## Equus caballus FKBP7 (peptidylprolyl isomerase)

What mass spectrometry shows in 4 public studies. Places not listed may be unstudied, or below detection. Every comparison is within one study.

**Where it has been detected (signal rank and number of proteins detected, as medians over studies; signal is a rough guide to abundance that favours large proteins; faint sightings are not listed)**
myofibroblasts: #700 of 3200 (1 study)
superficial digital flexor tendon: #1300 of 4600 (1 study)
deep digital flexor tendon: #1300 of 3900 (1 study)
common digital extensor tendon: #1300 of 3800 (1 study)
articular cartilage: #1800 of 3000 (1 study)
right atrium: #2000 of 3000 (1 study)